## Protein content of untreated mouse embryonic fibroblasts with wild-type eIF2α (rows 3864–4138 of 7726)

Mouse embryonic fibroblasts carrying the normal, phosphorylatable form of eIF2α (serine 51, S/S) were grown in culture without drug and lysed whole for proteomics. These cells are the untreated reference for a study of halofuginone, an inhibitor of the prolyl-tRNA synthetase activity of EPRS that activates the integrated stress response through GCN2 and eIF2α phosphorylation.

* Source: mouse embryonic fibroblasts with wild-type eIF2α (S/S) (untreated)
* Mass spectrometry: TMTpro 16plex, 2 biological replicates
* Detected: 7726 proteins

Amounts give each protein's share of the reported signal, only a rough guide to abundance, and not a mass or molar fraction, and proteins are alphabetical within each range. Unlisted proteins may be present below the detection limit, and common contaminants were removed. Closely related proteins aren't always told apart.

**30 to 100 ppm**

| gene name | protein id | protein |
| --- | --- | --- |
| Abhd10 | Q6PE15 | Palmitoyl-protein thioesterase ABHD10, mitochondrial |
| Abitram | Q80ZQ9 | Protein Abitram |
| Acbd6 | Q9D061 | Acyl-CoA-binding domain-containing protein 6 |
| Acp6 | Q8BP40 | Lysophosphatidic acid phosphatase type 6 |
| Actr8 | Q8R2S9 | Actin-related protein 8 |
| Adgrl3 | Q80TS3 | Adhesion G protein-coupled receptor L3 |
| Adh7 | Q64437 | All-trans-retinol dehydrogenase [NAD(+)] ADH7 |
| Afap1 | Q80YS6 | Actin filament-associated protein 1 |
| Agfg1 | Q8K2K6 | Arf-GAP domain and FG repeat-containing protein 1 |
| Agpat4 | Q8K4X7 | 1-acyl-sn-glycerol-3-phosphate acyltransferase delta |
| Aida | Q8C4Q6 | Axin interactor, dorsalization-associated protein |
| Akap10 | O88845 | A-kinase anchor protein 10, mitochondrial |
| Amfr | Q9R049 | E3 ubiquitin-protein ligase AMFR |
| Ankrd13a | Q80UP5 | Ankyrin repeat domain-containing protein 13A |
| Ankrd44 | B2RXR6 | Serine/threonine-protein phosphatase 6 regulatory ankyrin repeat subunit B |
| Ap3m1 | Q9JKC8 | AP-3 complex subunit mu-1 |
| Arf2 | Q8BSL7 | ADP-ribosylation factor 2 |
| Arfrp1 | Q8BXL7 | ADP-ribosylation factor-related protein 1 |
| Arhgef5 | E9Q7D5 | Rho guanine nucleotide exchange factor 5 |
| Arl8a | Q8VEH3 | ADP-ribosylation factor-like protein 8A |
| Atf7ip | Q7TT18 | Activating transcription factor 7-interacting protein 1 |
| Atp11b | Q6DFW5 | Phospholipid-transporting ATPase IF |
| Atp5mk | Q78IK2 | ATP synthase F(0) complex subunit k, mitochondrial |
| Aurka | P97477 | Aurora kinase A |
| B3galt6 | Q91Z92 | Beta-1,3-galactosyltransferase 6 |
| Bckdha | P50136 | 2-oxoisovalerate dehydrogenase subunit alpha, mitochondrial |
| Bcl9l | Q67FY2 | B-cell CLL/lymphoma 9-like protein |
| Bcs1l | Q9CZP5 | Mitochondrial chaperone BCS1 |
| Bdh1 | Q80XN0 | D-beta-hydroxybutyrate dehydrogenase, mitochondrial |
| Blvrb | Q923D2 | Flavin reductase (NADPH) |
| Bnip2 | O54940 | BCL2/adenovirus E1B 19 kDa protein-interacting protein 2 |
| Camkk2 | Q8C078 | Calcium/calmodulin-dependent protein kinase kinase 2 |
| Casc3 | Q8K3W3 | Protein CASC3 |
| Cavin3 | Q91VJ2 | Caveolae-associated protein 3 |
| Ccdc90b | Q8C3X2 | Coiled-coil domain-containing protein 90B, mitochondrial |
| Ccnk | O88874 | Cyclin-K |
| Ccs | Q9WU84 | Copper chaperone for superoxide dismutase |
| Cd81 | P35762 | CD81 antigen |
| Cdc34 | Q8CFI2 | Ubiquitin-conjugating enzyme E2 R1 |
| Cdk12 | Q14AX6 | Cyclin-dependent kinase 12 |
| Cdk17 | Q8K0D0 | Cyclin-dependent kinase 17 |
| Cgas | Q8C6L5 | Cyclic GMP-AMP synthase |
| Ciao3 | Q7TMW6 | Cytosolic iron-sulfur assembly component 3 |
| Clspn | Q80YR7 | Claspin |
| Cnep1r1 | Q3UJ81 | Nuclear envelope phosphatase-regulatory subunit 1 |
| Commd1 | Q8K4M5 | COMM domain-containing protein 1 |
| Commd8 | Q9CZG3 | COMM domain-containing protein 8 |
| Coro7 | Q9D2V7 | Coronin-7 |
| Cox19 | Q8K0C8 | Cytochrome c oxidase assembly protein COX19 |
| Cox7a2l | Q99KD6 | Cytochrome c oxidase subunit 7A2-like, mitochondrial |
| Cp | Q61147 | Ceruloplasmin |
| Cryzl1 | Q921W4 | Quinone oxidoreductase-like protein 1 |
| Csad | Q9DBE0 | Cysteine sulfinic acid decarboxylase |
| Cst3 | P21460 | Cystatin-C |
| Ctu2 | Q3U308 | Cytoplasmic tRNA 2-thiolation protein 2 |
| Custos | Q3UY34 | Protein CUSTOS |
| Cwf19l2 | Q8BG79 | CWF19-like protein 2 |
| Cxxc1 | Q9CWW7 | CXXC-type zinc finger protein 1 |
| Cyth3 | O08967 | Cytohesin-3 |
| Dapk3 | O54784 | Death-associated protein kinase 3 |
| Dars2 | Q8BIP0 | Aspartate--tRNA ligase, mitochondrial |
| Ddr2 | Q62371 | Discoidin domain-containing receptor 2 |
| Ddx28 | Q9CWT6 | Probable ATP-dependent RNA helicase DDX28 |
| Ddx3y | Q62095 | ATP-dependent RNA helicase DDX3Y |
| Ddx49 | Q4FZF3 | Probable ATP-dependent RNA helicase DDX49 |
| Dhrs13 | Q5SS80 | Dehydrogenase/reductase SDR family member 13 |
| Dhx57 | Q6P5D3 | Putative ATP-dependent RNA helicase DHX57 |
| Diaph2 | O70566 | Protein diaphanous homolog 2 |
| Dipk2a | Q3USZ8 | Divergent protein kinase domain 2A |
| Dnajc19 | Q9CQV7 | Mitochondrial import inner membrane translocase subunit TIM14 |
| Dok1 | P97465 | Docking protein 1 |
| Dpy30 | Q99LT0 | Protein dpy-30 homolog |
| Dr1 | Q91WV0 | Protein Dr1 |
| Edem3 | Q2HXL6 | ER degradation-enhancing alpha-mannosidase-like protein 3 |
| Eef1akmt1 | Q9CY45 | EEF1A lysine methyltransferase 1 |
| Efemp2 | Q9WVJ9 | EGF-containing fibulin-like extracellular matrix protein 2 |
| Ell | O08856 | RNA polymerase II elongation factor ELL |
| Eml3 | Q8VC03 | Echinoderm microtubule-associated protein-like 3 |
| Enoph1 | Q8BGB7 | Enolase-phosphatase E1 |
| Epn2 | Q8CHU3 | Epsin-2 |
| Eri1 | Q7TMF2 | 3'-5' exoribonuclease 1 |
| Esco2 | Q8CIB9 | N-acetyltransferase ESCO2 |
| Exosc1 | Q9DAA6 | Exosome complex component CSL4 |
| Exosc5 | Q9CRA8 | Exosome complex component RRP46 |
| Fah | P35505 | Fumarylacetoacetase |
| Fam193a | Q8CGI1 | Protein FAM193A |
| Fbxo22 | Q78JE5 | F-box only protein 22 |
| Fem1b | Q9Z2G0 | Protein fem-1 homolog B |
| Fnbp1l | Q8K012 | Formin-binding protein 1-like |
| Fndc3a | Q8BX90 | Fibronectin type-III domain-containing protein 3A |
| Ftsj1 | Q8CBC7 | tRNA (cytidine(32)/guanosine(34)-2'-O)-methyltransferase |
| Galnt1 | O08912 | Polypeptide N-acetylgalactosaminyltransferase 1 |
| Garre1 | Q8C5X1 | Granule associated Rac and RHOG effector 1 |
| Gcfc2 | Q8BKT3 | Intron Large complex component GCFC2 |
| Gcsh | Q91WK5 | Glycine cleavage system H protein, mitochondrial |
| Ggps1 | Q9WTN0 | Geranylgeranyl pyrophosphate synthase |
| Gins2 | Q9D600 | DNA replication complex GINS protein PSF2 |
| Git1 | Q68FF6 | ARF GTPase-activating protein GIT1 |
| Glt8d1 | Q6NSU3 | Glycosyltransferase 8 domain-containing protein 1 |
| Gmeb2 | P58929 | Glucocorticoid modulatory element-binding protein 2 |
| Gne | Q91WG8 | Bifunctional UDP-N-acetylglucosamine 2-epimerase/N-acetylmannosamine kinase |
| Gpaa1 | Q9WTK3 | GPI-anchor transamidase component GPAA1 |
| Gpn3 | Q9D3W4 | GPN-loop GTPase 3 |
| Gramd4 | Q8CB44 | GRAM domain-containing protein 4 |
| GRK6 | O70296 | G protein-coupled receptor kinase |
| Gtf2h1 | Q9DBA9 | General transcription factor IIH subunit 1 |
| Gtf2h2 | Q9JIB4 | General transcription factor IIH subunit 2 |
| Hirip3 | Q8BLH7 | HIRA-interacting protein 3 |
| Homer3 | Q99JP6 | Homer protein homolog 3 |
| Ifit1 | Q64282 | Antiviral innate immune response effector IFIT1 |
| Igf2bp3 | Q9CPN8 | Insulin-like growth factor 2 mRNA-binding protein 3 |
| Il1rap | Q61730 | Interleukin-1 receptor accessory protein |
| Ints5 | Q8CHT3 | Integrator complex subunit 5 |
| Ints8 | Q80V86 | Integrator complex subunit 8 |
| Iqcb1 | Q8BP00 | IQ calmodulin-binding motif-containing protein 1 |
| Isg15 | Q64339 | Ubiquitin-like protein ISG15 |
| Isg20l2 | Q3U1G5 | Interferon-stimulated 20 kDa exonuclease-like 2 |
| Itgb5 | O70309 | Integrin beta-5 |
| Iws1 | Q8C1D8 | Protein IWS1 homolog |
| Kalrn | A2CG49 | Kalirin |
| Kdm6a | O70546 | Lysine-specific demethylase 6A |
| Kidins220 | E9Q9B7 | Kinase D-interacting substrate of 220 kDa |
| Kif16b | B1AVY7 | Kinesin-like protein KIF16B |
| Kif18a | Q91WD7 | Kinesin-like protein KIF18A |
| Klc2 | O88448 | Kinesin light chain 2 |
| Kmt2d | Q6PDK2 | Histone-lysine N-methyltransferase 2D |
| Kras | P32883 | GTPase KRas |
| Lemd2 | Q6DVA0 | LEM domain-containing protein 2 |
| Lig4 | Q8BTF7 | DNA ligase 4 |
| Lpcat1 | Q3TFD2 | Lysophosphatidylcholine acyltransferase 1 |
| Lpcat4 | Q6NVG1 | Lysophospholipid acyltransferase LPCAT4 |
| Lrrc42 | Q8R2U7 | Leucine-rich repeat-containing protein 42 |
| Lsm5 | P62322 | U6 snRNA-associated Sm-like protein LSm5 |
| Maob | Q8BW75 | Amine oxidase [flavin-containing] B |
| Mcat | Q8R3F5 | Malonyl-CoA-acyl carrier protein transacylase, mitochondrial |
| Med9 | Q8VCS6 | Mediator of RNA polymerase II transcription subunit 9 |
| Men1 | O88559 | Menin |
| Mettl3 | Q8C3P7 | N(6)-adenosine-methyltransferase catalytic subunit METTL3 |
| Mff | Q6PCP5 | Mitochondrial fission factor |
| Mfsd10 | Q9D2V8 | Major facilitator superfamily domain-containing protein 10 |
| Mios | Q8VE19 | GATOR2 complex protein MIOS |
| Mlf2 | Q99KX1 | Myeloid leukemia factor 2 |
| Mmgt1 | Q8K273 | ER membrane protein complex subunit 5 |
| Mnd1 | Q8K396 | Meiotic nuclear division protein 1 homolog |
| Mpp7 | Q8BVD5 | MAGUK p55 subfamily member 7 |
| Mrpl23 | O35972 | Large ribosomal subunit protein uL23m |
| Mrpl24 | Q9CQ06 | Large ribosomal subunit protein uL24m |
| Mrps10 | Q80ZK0 | Small ribosomal subunit protein uS10m |
| Mrps15 | Q9DC71 | Small ribosomal subunit protein uS15m |
| Msmo1 | Q9CRA4 | Methylsterol monooxygenase 1 |
| Mtch1 | Q791T5 | Mitochondrial carrier homolog 1 |
| Myo19 | Q5SV80 | Unconventional myosin-XIX |
| Naa40 | Q8VE10 | N-alpha-acetyltransferase 40 |
| Ncaph2 | Q8BSP2 | Condensin-2 complex subunit H2 |
| Ndufa3 | Q9CQ91 | NADH dehydrogenase [ubiquinone] 1 alpha subcomplex subunit 3 |
| Ndufaf5 | A2APY7 | Arginine-hydroxylase NDUFAF5, mitochondrial |
| Ndufb6 | Q3UIU2 | NADH dehydrogenase [ubiquinone] 1 beta subcomplex subunit 6 |
| Ndufb8 | Q9D6J5 | NADH dehydrogenase [ubiquinone] 1 beta subcomplex subunit 8, mitochondrial |
| Npc1 | O35604 | NPC intracellular cholesterol transporter 1 |
| Nradd | Q8CJ26 | Death domain-containing membrane protein NRADD |
| Nrp2 | O35375 | Neuropilin-2 |
| Nsrp1 | Q5NCR9 | Nuclear speckle splicing regulatory protein 1 |
| Numb | Q9QZS3 | Protein numb homolog |
| Osmr | O70458 | Oncostatin-M-specific receptor subunit beta |
| Otud6b | Q8K2H2 | Deubiquitinase OTUD6B |
| Palm | Q9Z0P4 | Paralemmin-1 |
| Parp12 | Q8BZ20 | Protein mono-ADP-ribosyltransferase PARP12 |
| Pax8 | Q00288 | Paired box protein Pax-8 |
| Pcgf2 | P23798 | Polycomb group RING finger protein 2 |
| Pdzd8 | B9EJ80 | PDZ domain-containing protein 8 |
| Peg10 | Q7TN75 | Retrotransposon-derived protein PEG10 |
| Phf14 | Q9D4H9 | PHD finger protein 14 |
| Pip4k2c | Q91XU3 | Phosphatidylinositol 5-phosphate 4-kinase type-2 gamma |
| Pip5k1a | P70182 | Phosphatidylinositol 4-phosphate 5-kinase type-1 alpha |
| Pkp2 | Q9CQ73 | Plakophilin-2 |
| Plekha5 | E9Q6H8 | Pleckstrin homology domain containing, family A member 5 |
| Plekhh2 | Q8C115 | Pleckstrin homology domain-containing family H member 2 |
| Plgrkt | Q9D3P8 | Plasminogen receptor (KT) |
| Pms1 | Q8K119 | PMS1 homolog 1, mismatch repair system component |
| Pnisr | B2RUA1 | Splicing factor, arginine/serine-rich 18 |
| Pole4 | Q9CQ36 | DNA polymerase epsilon subunit 4 |
| Polr1c | P52432 | DNA-directed RNA polymerases I and III subunit RPAC1 |
| Polr2d | Q9D7M8 | DNA-directed RNA polymerase II subunit RPB4 |
| Polr3c | Q9D483 | DNA-directed RNA polymerase III subunit RPC3 |
| Pon3 | Q62087 | Serum paraoxonase/lactonase 3 |
| Ppif | Q99KR7 | Peptidyl-prolyl cis-trans isomerase F, mitochondrial |
| Ppp2r3a | B2RXC8 | 3222402P14Rik protein |
| Prmt7 | Q922X9 | Protein arginine N-methyltransferase 7 |
| Prps2 | Q9CS42 | Ribose-phosphate pyrophosphokinase 2 |
| Ptar1 | E9QAB6 | Protein prenyltransferase alpha subunit repeat containing 1 |
| Ptpn14 | Q62130 | Tyrosine-protein phosphatase non-receptor type 14 |
| Ptprk | P35822 | Receptor-type tyrosine-protein phosphatase kappa |
| Rab8b | P61028 | Ras-related protein Rab-8B |
| Rab9a | Q9R0M6 | Ras-related protein Rab-9A |
| Rabggta | Q9JHK4 | Geranylgeranyl transferase type-2 subunit alpha |
| Rad54b | Q6PFE3 | DNA repair and recombination protein RAD54B |
| Rars2 | Q3U186 | Probable arginine--tRNA ligase, mitochondrial |
| Rex1bd | Q9CYZ6 | Required for excision 1-B domain-containing protein |
| Rimoc1 | Q8BR90 | RAB7A-interacting MON1-CCZ1 complex subunit 1 |
| Rlf | A2A7F4 | Rearranged L-myc fusion sequence |
| Rlim | Q9WTV7 | E3 ubiquitin-protein ligase RLIM |
| Rps20 | P60867 | Small ribosomal subunit protein uS10 |
| Rps6kb1 | Q8BSK8 | Ribosomal protein S6 kinase beta-1 |
| Rragc/Rragd | Q99K70 | Ras-related GTP-binding protein C |
| RtcA | Q9D7H3 | RNA 3'-terminal phosphate cyclase |
| Runx1 | Q03347 | Runt-related transcription factor 1 |
| Rxra | P28700 | Retinoic acid receptor RXR-alpha |
| Samd4a | Q8CBY1 | Protein Smaug homolog 1 |
| Scaf1 | Q5U4C3 | Splicing factor, arginine/serine-rich 19 |
| Scarb2 | O35114 | Lysosome membrane protein 2 |
| Scd1/Scd3/Scd2 | P13516 | Acyl-CoA desaturase 1 |
| Sco1 | Q5SUC9 | Protein SCO1 homolog, mitochondrial |
| Setd7 | Q8VHL1 | Histone-lysine N-methyltransferase SETD7 |
| Sgce | O70258 | Epsilon-sarcoglycan |
| Sh3bp5l | Q99LH9 | SH3 domain-binding protein 5-like |
| Shoc2 | O88520 | Leucine-rich repeat protein SHOC-2 |
| Slc16a3 | P57787 | Monocarboxylate transporter 4 |
| Slc1a3 | P56564 | Excitatory amino acid transporter 1 |
| Slc35b2 | Q91ZN5 | Adenosine 3'-phospho 5'-phosphosulfate transporter 1 |
| Slc39a6 | Q8C145 | Zinc transporter ZIP6 |
| Smap | Q9R0P4 | Small acidic protein |
| Smg5 | Q6ZPY2 | Nonsense-mediated mRNA decay factor SMG5 |
| Snrpe | P62305 | Small nuclear ribonucleoprotein E |
| Snta1 | Q61234 | Alpha-1-syntrophin |
| Snx8 | Q8CFD4 | Sorting nexin-8 |
| Spg7 | Q3ULF4 | Mitochondrial inner membrane m-AAA protease component paraplegin |
| Sptlc1 | O35704 | Serine palmitoyltransferase 1 |
| Srfbp1 | Q9CZ91 | Serum response factor-binding protein 1 |
| Srp14 | P16254 | Signal recognition particle 14 kDa protein |
| Srpk2 | O54781 | SRSF protein kinase 2 |
| Stat2 | Q9WVL2 | Signal transducer and activator of transcription 2 |
| Stat6 | P52633 | Signal transducer and transcription activator 6 |
| Strn4 | P58404 | Striatin-4 |
| Sufu | Q9Z0P7 | Suppressor of fused homolog |
| Surf2 | P09926 | Surfeit locus protein 2 |
| Suv39h1 | O54864 | Histone-lysine N-methyltransferase SUV39H1 |
| Syk | P48025 | Tyrosine-protein kinase SYK |
| Tab1 | Q8CF89 | TGF-beta-activated kinase 1 and MAP3K7-binding protein 1 |
| Tacc2 | E9Q8T1 | Transforming, acidic coiled-coil containing protein 2 |
| Taf15 | Q3TLE4 | TATA-binding protein-associated factor 2N |
| Tapt1 | Q4VBD2 | Transmembrane anterior posterior transformation protein 1 |
| Tbcel | Q8C5W3 | Tubulin-specific chaperone cofactor E-like protein |
| Tcaf1 | Q8BNE1 | TRPM8 channel-associated factor 1 |
| Tdp1 | Q8BJ37 | Tyrosyl-DNA phosphodiesterase 1 |
| Tdp2 | Q9JJX7 | Tyrosyl-DNA phosphodiesterase 2 |
| Telo2 | Q9DC40 | Telomere length regulation protein TEL2 homolog |
| Terf2ip | Q91VL8 | Telomeric repeat-binding factor 2-interacting protein 1 |
| Tfdp1 | Q08639 | Transcription factor Dp-1 |
| Timm10 | P62073 | Mitochondrial import inner membrane translocase subunit Tim10 |
| Timm17a | Q9Z0V8 | Mitochondrial import inner membrane translocase subunit Tim17-A |
| Tinagl1 | Q99JR5 | Tubulointerstitial nephritis antigen-like |
| Tm9sf1 | Q9DBU0 | Transmembrane 9 superfamily member 1 |
| Tmem106b | Q80X71 | Transmembrane protein 106B |
| Tmem30a | Q8VEK0 | Cell cycle control protein 50A |
| Tsc2 | Q61037 | Tuberin |
| Tsc22d2 | E9Q7M2 | TSC22 domain family protein 2 |
| Tsen15 | Q8R3W5 | tRNA-splicing endonuclease subunit Sen15 |
| Ttl | P38585 | Tubulin--tyrosine ligase |
| Txnl4a | P83877 | Thioredoxin-like protein 4A |
| Ube2g1 | P62254 | Ubiquitin-conjugating enzyme E2 G1 |
| Ube4a | E9Q735 | Ubiquitin conjugation factor E4 A |
| Ubp1 | Q811S7 | Upstream-binding protein 1 |
| Uchl1 | Q9R0P9 | Ubiquitin carboxyl-terminal hydrolase isozyme L1 |
| Uqcrq | Q9CQ69 | Cytochrome b-c1 complex subunit 8 |
| Usp3 | Q91W36 | Ubiquitin carboxyl-terminal hydrolase 3 |
| Vamp4 | O70480 | Vesicle-associated membrane protein 4 |
| Vps39 | Q8R5L3 | Vam6/Vps39-like protein |
| Wars2 | Q9CYK1 | Tryptophan--tRNA ligase, mitochondrial |
| Washc3 | Q9CR27 | WASH complex subunit 3 |
| Yipf3 | Q3UDR8 | Protein YIPF3 |
| Ythdc1 | E9Q5K9 | YTH domain-containing protein 1 |
| Zfp292 | Q9Z2U2 | Zinc finger protein 292 |
| Znf143 | O70230 | Zinc finger protein 143 |
| Znf280c | Q6P3Y5 | Zinc finger protein 280C |
| Znf330 | Q922H9 | Zinc finger protein 330 |